flgI, Flagellar P-ring protein, Escherichia coli [P0A6S3]

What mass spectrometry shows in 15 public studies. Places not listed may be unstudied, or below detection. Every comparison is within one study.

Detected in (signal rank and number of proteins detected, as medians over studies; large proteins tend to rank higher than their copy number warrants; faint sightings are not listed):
cultured cells | rank 1100 of 1900 (13 studies, middle half 860 to 1300)

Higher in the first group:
periplasmic hGH production (DsbA signal peptide) vs empty vector [Escherichia coli W3110 Δrha cells carrying a rhamnose-inducible expression vector, grown in LB]: quantified only in DsbA-hGH (n=3)
periplasmic hGH production (Hbp signal peptide) vs empty vector [Escherichia coli W3110 Δrha cells carrying a rhamnose-inducible expression vector, grown in LB]: quantified only in Hbp-hGH (n=3)
periplasmic hGH production (OmpA signal peptide) vs empty vector [Escherichia coli W3110 Δrha cells carrying a rhamnose-inducible expression vector, grown in LB]: quantified only in OmpA-hGH (n=3)
90 min outgrowth vs stationary phase (0 min) [Escherichia coli K-12 cells growing in LB]: 7.8-fold (n=2)
hfq deletion vs wild type [Escherichia coli K-12 MG1655 cells grown in Gutnick minimal medium and nitrogen-starved for 24 h]: 4.6-fold (n=3)
nitroxoline-resistant mutant M7 vs wild type [Escherichia coli ATCC 25922 grown to early stationary phase in Mueller-Hinton broth]: 3.7-fold (n=4)

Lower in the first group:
tolC ybjP double deletion vs wild type, exponential phase [Escherichia coli BW25113 cells grown in Mueller Hinton broth, exponential phase]: 13-fold (n=3)
tolC ybjP double deletion vs wild type, stationary phase [Escherichia coli BW25113 cells grown in Mueller Hinton broth, stationary phase]: quantified only in WT stationary (n=3)